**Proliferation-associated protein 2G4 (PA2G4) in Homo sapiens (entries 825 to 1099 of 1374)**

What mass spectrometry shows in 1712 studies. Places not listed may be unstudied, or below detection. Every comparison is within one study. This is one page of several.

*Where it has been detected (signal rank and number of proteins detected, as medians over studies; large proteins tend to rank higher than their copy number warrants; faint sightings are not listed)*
* cardiac microtissue	no. 800 of 3300 (1 study)
* terminal ileum	no. 540 of 1500 (1 study)
* substantia nigra	no. 1000 of 5000 (2 studies, 980 to 1000)
* thrombus	no. 590 of 1800 (2 studies, 220 to 970)
* temporal artery	no. 920 of 4200 (1 study)
* mature scar	no. 530 of 1400 (1 study)
* gastric tumor stroma	no. 560 of 1500 (1 study)
* testis	no. 890 of 3900 (2 studies, 540 to 1200)
* colon submucosa/wall	no. 790 of 3000 (1 study)
* heart left ventricle	no. 940 of 4300 (4 studies, 660 to 1200)
* induced hepatocytes	no. 1100 of 5900 (1 study)
* 3D intestinal model (Homo sapiens with Entamoeba histolytica)	no. 510 of 1200 (1 study)
* dermal interstitial fluid	no. 520 of 1300 (1 study)
* olfactory bulb	no. 800 of 3000 (2 studies, 760 to 840)
* LGG275 astrocytoma cells	no. 1100 of 5300 (1 study)
* dorsal subventricular zone	no. 410 of 770 (1 study)
* cerebellar cortex	no. 500 of 1100 (2 studies, 480 to 510)
* HCC38 cells	no. 460 of 960 (1 study)
* duodenum	no. 540 of 1300 (2 studies, 500 to 580)
* lymph node	no. 670 of 2000 (1 study)
* kidney	no. 830 of 3100 (8 studies, middle half 670 to 1100)
* lung alveoli	no. 630 of 1700 (1 study)
* semen	no. 650 of 1800 (1 study)
* pancreatic tumor stroma	no. 680 of 1900 (1 study)
* vertebral bone marrow	no. 430 of 760 (1 study)
* hepatic progenitor cells	no. 920 of 3400 (1 study)
* frontal cortex	no. 970 of 3700 (5 studies, 440 to 1600)
* gingival crevicular fluid (Homo sapiens with microbial community)	no. 800 of 2500 (1 study)
* occipital artery	no. 1100 of 4200 (1 study)
* ocular surface	no. 660 of 1600 (1 study)
* lymph node perfusate	no. 630 of 1500 (1 study)
* glomerulus	no. 710 of 1800 (4 studies, 540 to 1100)
* alveoli	no. 630 of 1400 (1 study)
* skeletal muscle	no. 780 of 2100 (16 studies, middle half 720 to 1100)
* brain	no. 1100 of 4500 (4 studies, 780 to 1400)
* cerebellar white matter	no. 510 of 890 (1 study)
* myocardium	no. 920 of 2800 (1 study)
* nucleus pulposus	no. 500 of 830 (1 study)
* sputum	no. 820 of 2200 (2 studies, 680 to 960)
* premotor cortex	no. 1100 of 3700 (1 study)
* ReN-derived astrocytes	no. 850 of 2300 (1 study)
* brainstem	no. 1100 of 4000 (1 study)
* cultured adipocytes	no. 1400 of 6000 (1 study)
* middle temporal gyrus	no. 1000 of 3200 (1 study)
* visceral adipose tissue	no. 840 of 2300 (3 studies, 570 to 960)
* thyroid	no. 780 of 1900 (3 studies, 650 to 1100)
* striatum	no. 520 of 840 (1 study)
* sensorimotor cortex	no. 1000 of 3200 (1 study)
* lens	no. 570 of 980 (1 study)
* femoral artery	no. 1100 of 3600 (1 study)
* infrarenal aorta	no. 880 of 2300 (1 study)
* right atrial appendage	no. 1100 of 3900 (1 study)
* surgical drain fluid	no. 760 of 1700 (1 study)
* heart	no. 970 of 2800 (5 studies, 570 to 1400)
* skeletal muscle fibers	no. 930 of 2400 (5 studies, 400 to 1600)
* aortic valve	no. 1200 of 3800 (1 study)
* dental pulp	no. 560 of 870 (1 study)
* white matter	no. 1100 of 3100 (4 studies, 910 to 1500)
* adrenal medulla	no. 940 of 2400 (1 study)
* entorhinal cortex	no. 1300 of 4800 (1 study)
* amygdala	no. 820 of 1700 (1 study)
* tubulointerstitium	no. 710 of 1300 (1 study)
* hippocampus	no. 1300 of 4200 (3 studies, 580 to 1600)
* saliva	no. 600 of 900 (3 studies, 280 to 620)
* perirhinal cortex	no. 1400 of 4900 (1 study)
* spinal cord	no. 580 of 820 (1 study)
* gingival crevicular fluid	no. 610 of 880 (1 study)
* left ventricle myocardium	no. 1100 of 2700 (2 studies, 950 to 1200)
* germinal vesicle oocytes	no. 1600 of 6000 (1 study)
* temporal cortex	no. 1500 of 4800 (2 studies, 1400 to 1600)
* meningioma	no. 890 of 1600 (2 studies, 660 to 1100)
* occipital cortex	no. 1400 of 3800 (1 study)
* intracellular in epithelial cells (Pseudomonas aeruginosa with Homo sapiens)	no. 1500 of 4200 (1 study)
* carotid artery	no. 1100 of 2200 (1 study)
* trigeminal ganglion	no. 1100 of 2300 (1 study)
* anus	no. 1200 of 2600 (1 study)
* type 2 skeletal muscle fibers	no. 1000 of 1900 (1 study)
* HBLAK cells	no. 1200 of 2400 (1 study)
* right ventricle myocardium	no. 1300 of 2600 (1 study)
* type 1 skeletal muscle fibers	no. 1100 of 1900 (1 study)
* 2-cell embryo	no. 2000 of 6100 (1 study)
* CA1 region of hippocampus	no. 1900 of 5300 (1 study)
* appendix	no. 1400 of 2000 (1 study)
* parietal cortex	no. 1900 of 3700 (1 study)
* dental plaque (microbial community with Homo sapiens)	no. 1600 of 2500 (1 study)
* temporal lobe	no. 2200 of 3800 (1 study)
* prostate tumor orthograft (Homo sapiens with Mus musculus)	no. 2000 of 3000 (1 study)
* mammary xenograft tumor (Homo sapiens with Mus musculus)	no. 3600 of 8100 (1 study)

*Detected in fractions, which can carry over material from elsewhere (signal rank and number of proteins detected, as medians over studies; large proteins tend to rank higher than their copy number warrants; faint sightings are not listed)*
* K562 cells, NP-40-soluble fraction	no. 45 of 5400 (1 study)
* fibroblasts, organelles	no. 53 of 6700 (1 study)
* fibroblasts, organelles (Homo sapiens with Murine respirovirus)	no. 60 of 6700 (1 study)
* OE21 cells, culture medium	no. 31 of 1200 (1 study)
* LoVo cells, culture medium	no. 45 of 2100 (1 study)
* KU812 cells, RNA-binding proteome	no. 42 of 1400 (1 study)
* HEK293 cells, soluble fraction	no. 74 of 4300 (1 study)
* HCT116 cells, culture medium	no. 62 of 2400 (2 studies, 61 to 64)
* HEK293F cells, sucrose cushion pellet	no. 59 of 2000 (1 study)
* BEAS-2B cells, nucleus	no. 81 of 3600 (1 study)
* U937 cells, culture medium	no. 68 of 2100 (1 study)
* HEK293 cells, cytosol	no. 70 of 2200 (2 studies, 62 to 79)
* IMR-90 cells, insoluble fraction	no. 130 of 7300 (1 study)
* IMR-90 cells, soluble fraction	no. 130 of 7100 (1 study)
* Expi293F cells, extracellular vesicles	no. 84 of 2900 (1 study)
* LS1034 cells, culture medium	no. 120 of 5700 (1 study)
* MHCCLM3 cells, extracellular vesicles	no. 63 of 1500 (1 study)
* HUVEC, culture medium	no. 93 of 3100 (1 study)
* MEG-01 cells, secretome	no. 81 of 2300 (1 study)
* MCF7 cells, nucleus	no. 53 of 980 (1 study)
* HL-60 cells, nucleus	no. 68 of 1600 (2 studies, 48 to 89)
* HCT116 cells, cytoplasm	no. 96 of 3000 (2 studies, 70 to 120)
* SW1353 cells, ribosomes	no. 35 of 360 (1 study)
* Huh7 cells, cytoplasm	no. 140 of 5700 (1 study)
* MHCC97L cells, extracellular vesicles	no. 77 of 1500 (1 study)
* NCI-H2081 cells, culture medium	no. 77 of 1400 (1 study)
* HNSCC cell lines, culture medium	no. 110 of 3000 (1 study)
* HD-MB03 cells, nucleus	no. 97 of 2200 (1 study)
* A549 cells, early endosomes (Homo sapiens with Influenza A virus)	no. 190 of 7400 (1 study)
* NGP cells, plasma membrane	no. 160 of 5500 (1 study)
* THP-1 cells, culture medium	no. 100 of 2000 (1 study)
* LoVo cells, extracellular vesicles	no. 100 of 2000 (1 study)
* MCF7 cells, cytosol	no. 65 of 810 (1 study)
* HL-60 cells, SMA-resistant membranes	no. 86 of 1400 (1 study)
* C-33 A cells, cytoplasm	no. 110 of 2300 (1 study)
* HEK293F cells, cytosol	no. 130 of 2900 (1 study)
* MDA-MB-231 cells, culture medium	no. 130 of 2700 (3 studies, 120 to 200)
* fibroblasts, ribosomes	no. 49 of 400 (1 study)
* COLO 205 cells, culture medium	no. 120 of 2200 (1 study)
* RKO cells, culture medium	no. 120 of 2200 (1 study)
* pancreatic ductal adenocarcinoma cells, secretome	no. 150 of 3100 (1 study)
* BLaER1 cells, chromatin	no. 180 of 4800 (1 study)
* BEAS-2B cells, cytoplasm	no. 170 of 3800 (1 study)
* JEG-3 cells, extracellular vesicles (Homo sapiens with Zika virus)	no. 110 of 1600 (1 study)
* Huh7 cells, culture medium	no. 100 of 1400 (1 study)
* SUIT-2 cells, culture medium	no. 120 of 1900 (1 study)
* Jurkat cells, nucleus	no. 120 of 1900 (1 study)
* HEK293 cells, Sarkosyl-soluble fraction	no. 160 of 3300 (1 study)
* H1975 cells, culture medium	no. 86 of 920 (2 studies, 39 to 130)
* KM12L4a cells, culture medium	no. 150 of 2700 (1 study)
* brain microvascular endothelial cells, culture medium	no. 120 of 1700 (1 study)
* K562 cells, lysosomal insoluble fraction	no. 170 of 3600 (1 study)
* HT-29 cells, culture medium	no. 140 of 2200 (1 study)
* K562 cells, lysosomes	no. 180 of 3700 (1 study)
* HEK293 cells, nucleoplasm	no. 180 of 3700 (2 studies, 130 to 240)
* SK-BR-3 cells, membranes	no. 150 of 2500 (1 study)
* fibroblasts, nucleus (Homo sapiens with Murine respirovirus)	no. 250 of 6600 (1 study)
* HCC4018 cells, culture medium	no. 120 of 1500 (1 study)
* H1703 cells, culture medium	no. 100 of 1100 (1 study)
* HPDE cells, culture medium	no. 140 of 2000 (1 study)
* SiHa cells, cytoplasm	no. 150 of 2200 (1 study)
* kidney organoids, cellular fraction	no. 210 of 4100 (1 study)
* MIA PaCa-2 cells, culture medium	no. 170 of 2600 (2 studies, 140 to 190)
* fibroblasts, nucleus	no. 270 of 6600 (1 study)
* Huh7 cells, polysomes	no. 110 of 990 (1 study)
* prostate cancer cells, culture medium	no. 200 of 3600 (2 studies, 160 to 240)
* MDA-MB-468 cells, culture medium	no. 170 of 2400 (1 study)
* lung cancer cell lines, culture medium	no. 220 of 4100 (1 study)
* HEK293F cells, cytoplasm	no. 260 of 5700 (1 study)
* PANC-1 cells, culture medium	no. 160 of 2200 (2 studies, 130 to 200)
* SW1573 cells, culture medium	no. 110 of 970 (1 study)
* MIA PaCa-2 cells, membranes	no. 170 of 2300 (1 study)
* SW480 cells, culture medium	no. 220 of 3700 (2 studies, 77 to 350)
* HEK293 cells, culture medium	no. 160 of 1900 (2 studies, 150 to 160)
* induced pluripotent stem cells, culture medium	no. 140 of 1600 (1 study)
* U2OS cells, microtubule-enriched residue	no. 200 of 2800 (1 study)
* HEK293T cells, microsomes	no. 290 of 6400 (1 study)
* A431 cells, culture medium	no. 120 of 1100 (1 study)
* engineered vascular tissue, ECM-enriched extract (guanidine)	no. 330 of 7800 (1 study)
* HCT116 cells, nucleus	no. 210 of 3100 (4 studies, 130 to 550)
* SW480 cells, extracellular vesicles	no. 170 of 2000 (1 study)
* LN-308 cells, culture medium	no. 120 of 1100 (1 study)
* RPE1 cells, chromatin	no. 260 of 4600 (1 study)
* Huh7 cells, nucleus	no. 260 of 4200 (1 study)
* LNCaP cells, extracellular vesicles	no. 240 of 3800 (1 study)
* HEK293F cells, microsomes	no. 230 of 3500 (1 study)
* A549 cells, culture medium	no. 210 of 2900 (2 studies, 180 to 240)
* HS-5 cells, culture medium	no. 170 of 1900 (1 study)
* H2228 cells, culture medium	no. 140 of 1300 (1 study)
* HIPEC cells, extracellular vesicles (Homo sapiens with Human betaherpesvirus 5)	no. 190 of 2300 (1 study)
* JEG-3 cells, extracellular vesicles	no. 160 of 1600 (1 study)
* 16HBE14o- cells, extracellular vesicles	no. 140 of 1200 (1 study)
* H1650 cells, culture medium	no. 110 of 730 (1 study)
* HBEC34-KT cells, culture medium	no. 150 of 1400 (1 study)
* iPSC-derived motor neurons, synaptosomes	no. 240 of 3300 (1 study)
* KBM-7 cells, chromatin	no. 240 of 3200 (1 study)
* trophectoderm stem cells, nanovesicles	no. 190 of 2100 (1 study)
* MCF-7 cells, extracellular vesicles	no. 190 of 2000 (4 studies, 42 to 300)
* blood, depleted of abundant proteins	no. 110 of 710 (1 study)
* A549 cells, late endosomes (Homo sapiens with Influenza A virus)	no. 360 of 7200 (1 study)
* Huh7 cells, polysomes (Homo sapiens with Poliovirus)	no. 130 of 990 (1 study)
* Huh7 cells, polysomes (Homo sapiens with Zika virus)	no. 130 of 960 (1 study)
* NCCIT cells, membranes	no. 250 of 3400 (1 study)
* Jurkat cells, extracellular vesicles	no. 240 of 3100 (2 studies, 220 to 250)
* BxPC-3 cells, culture medium	no. 220 of 2600 (1 study)
* HCT116 cells, membranes	no. 240 of 3100 (2 studies, 190 to 290)
* colorectal cancer cell lines, culture medium	no. 280 of 4100 (1 study)
* 16HBE14o- cells, microvesicles	no. 280 of 3800 (1 study)
* fibroblasts, cytosol (Homo sapiens with Murine respirovirus)	no. 350 of 5900 (1 study)
* fibroblasts, cytosol	no. 360 of 6100 (1 study)
* pancreatic cancer cells, culture medium	no. 170 of 1300 (1 study)
* H1299 cells, nuclear inclusions	no. 270 of 3300 (1 study)
* foreskin fibroblasts, cytoplasm	no. 360 of 5900 (1 study)
* DiFi cells, extracellular nanoparticles	no. 170 of 1300 (1 study)
* HEK293T cells, FUS droplets	no. 240 of 2400 (1 study)
* apoptotic bodies, extracellular vesicles	no. 230 of 2200 (1 study)
* THP-1 macrophages, culture medium	no. 140 of 820 (2 studies, 54 to 230)
* PC-3 cells, extracellular vesicles	no. 300 of 3600 (1 study)
* keratinocytes, culture medium	no. 200 of 1600 (1 study)
* engineered vascular tissue, soluble extract	no. 450 of 8100 (1 study)
* salivary pellicle, pellicle	no. 100 of 450 (1 study)
* fetal cortex cerebroids, cellular CHAPS-soluble fraction	no. 260 of 2700 (1 study)
* HaCaT cells, culture medium	no. 170 of 1100 (3 studies, 110 to 340)
* glioblastoma cells, culture medium	no. 250 of 2300 (2 studies, 160 to 340)
* K562 cells, extracellular vesicles	no. 220 of 1700 (2 studies, 180 to 250)
* metastatic melanoma tissue, extracellular vesicles	no. 410 of 6000 (1 study)
* H522 cells, culture medium	no. 190 of 1300 (1 study)
* breast cancer bone metastatic cells, Dact1 condensates	no. 170 of 1100 (1 study)
* HIPEC cells, extracellular vesicles	no. 250 of 2200 (1 study)
* rhabdomyosarcoma cells, membranes	no. 360 of 4500 (1 study)
* iPSC-derived cortical neurons, insoluble fraction	no. 310 of 3200 (1 study)
* HEK293T cells, culture medium	no. 220 of 1600 (1 study)
* HCT116 cells, extracellular vesicles	no. 240 of 1800 (1 study)
* breast cancer cell lines, culture medium	no. 210 of 1500 (1 study)
* neuroblastoma tumoroids, culture medium	no. 200 of 1200 (1 study)
* MDA-MB-231 cells, cytosol	no. 360 of 4200 (1 study)
* MDA-MB-231 cells, nucleus	no. 380 of 4600 (1 study)
* Huh7 cells, polysomes (Homo sapiens with Dengue virus)	no. 170 of 880 (1 study)
* glioblastoma cells, mitochondria-associated membranes	no. 500 of 7500 (1 study)
* MDA-MB-231 cells, sheddome supernatant	no. 260 of 2100 (1 study)
* vascular smooth muscle cells, extracellular vesicles	no. 360 of 3900 (1 study)
* NALM-6 cells, SMA-resistant membranes	no. 140 of 580 (1 study)
* MDS-L cells, nucleus	no. 290 of 2400 (1 study)
* cancer-associated fibroblasts, culture medium	no. 380 of 4100 (1 study)
* 16HBE14o- cells, microvesicles (Homo sapiens with Mycobacteroides abscessus)	no. 400 of 4500 (1 study)
* HCC4011 cells, culture medium	no. 170 of 850 (1 study)
* pancreatic cancer cell lines, culture medium	no. 320 of 2900 (2 studies, 280 to 370)
* HT-29 cells, extracellular vesicles	no. 290 of 2300 (1 study)
* HEK293 cells, chromatin	no. 410 of 4500 (1 study)
* H3255 cells, culture medium	no. 180 of 840 (1 study)
* LAPC-4 cells, extracellular vesicles	no. 460 of 5600 (1 study)
* fibroblasts, culture medium	no. 220 of 1300 (1 study)
* umbilical vein endothelial cells, mitochondria (Homo sapiens with Acinetobacter baumannii)	no. 310 of 2600 (1 study)
* Caco-2 cells, culture medium	no. 280 of 2100 (2 studies, 250 to 310)
* 1411H cells, culture medium	no. 200 of 990 (1 study)
* cancer-associated myofibroblasts, culture medium	no. 200 of 1000 (1 study)
* HEK293 cells, mitochondria	no. 350 of 3100 (6 studies, 260 to 530)
* kidney organoids, extracellular matrix	no. 380 of 3500 (1 study)
* AsPC-1 cells, culture medium	no. 240 of 1300 (1 study)
* KE-37 cells, centrosomes	no. 360 of 3000 (1 study)
* iPSC-derived astrocytes, culture medium	no. 370 of 3100 (1 study)
* PLB-985 cells, extracellular vesicles	no. 260 of 1500 (1 study)
* pancreatic stellate cells, culture medium	no. 300 of 2100 (1 study)
* ASC52telo cells, extracellular vesicles	no. 410 of 3700 (1 study)
* activated naive B cells, cytoplasm	no. 160 of 560 (1 study)
* A549 cells, nucleus	no. 270 of 1500 (1 study)
* substantia nigra pars compacta, neuromelanin granules	no. 240 of 1200 (1 study)
* iPSC-derived astrocytes, extracellular vesicles (Homo sapiens with JC polyomavirus)	no. 420 of 3600 (1 study)
* COLO 205 cells, extracellular vesicles	no. 320 of 2100 (1 study)
* liver, microsomes	no. 440 of 3800 (1 study)
* MOLM-13 cells, mitochondria	no. 320 of 2100 (1 study)
* primary NK cells, extracellular vesicles	no. 290 of 1700 (1 study)
* endothelial cell-pericyte junctions, cell-cell junctions	no. 180 of 630 (1 study)
* virions (Zaire ebolavirus with Homo sapiens)	no. 410 of 3300 (1 study)
* naive pluripotent stem cells, chromatin	no. 530 of 5600 (1 study)
* PLB-985 cells, extracellular vesicles (Homo sapiens with Aspergillus fumigatus)	no. 280 of 1500 (1 study)
* iPSC-derived cardiac fibroblast matrix, decellularized extracellular matrix	no. 540 of 5700 (1 study)
* pancreatic cancer stem cells, culture medium	no. 270 of 1400 (1 study)
* U2OS cells, nucleus	no. 350 of 2300 (2 studies, 300 to 390)
* SK-N-BE(2)-C cells, plasma membrane	no. 510 of 4900 (1 study)
* brain microvascular endothelial cells, extracellular vesicles	no. 290 of 1500 (3 studies, 83 to 380)
* skin, cellular extract	no. 280 of 1500 (1 study)
* angular gyrus, Sarkosyl-soluble fraction	no. 470 of 4000 (1 study)
* fetal cortex cerebroids, soluble ECM fraction	no. 390 of 2800 (1 study)
* MIHA cells, extracellular vesicles	no. 320 of 1800 (1 study)
* HAP1 cells, nucleus	no. 370 of 2400 (1 study)
* DOK cells, migrasomes	no. 360 of 2300 (1 study)